Dmel\CG3704 (GPN-loop GTPase) in Drosophila melanogaster

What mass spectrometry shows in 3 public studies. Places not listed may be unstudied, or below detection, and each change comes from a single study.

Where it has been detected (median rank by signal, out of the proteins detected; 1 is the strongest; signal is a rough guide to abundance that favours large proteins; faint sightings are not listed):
- embryo; #730 of 1600 (1 study)
- S2R+ cells; #2100 of 4200 (1 study)

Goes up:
- P. entomophila infection (6 h) vs uninfected, in dissected guts of adult male Drosophila melanogaster: 1.5x (n=5)
- P. entomophila infection (16 h) vs uninfected, in dissected guts of adult male Drosophila melanogaster: 1.8x (n=5)

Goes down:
- Fl(2)d knockdown vs lacZ control knockdown, in Drosophila S2R+ cells: 1.6x (n=4)